## Large ribosomal subunit protein uL6 N-terminal domain-containing protein (LOC100785356), Glycine max

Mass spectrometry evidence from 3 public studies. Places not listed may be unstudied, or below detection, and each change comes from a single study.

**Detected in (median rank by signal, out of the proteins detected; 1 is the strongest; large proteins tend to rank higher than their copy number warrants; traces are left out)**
* radicle  #820 of 3100 (1 study)
* leaf  #1500 of 7200 (1 study)
* alternative protein food  #1600 of 4300 (1 study)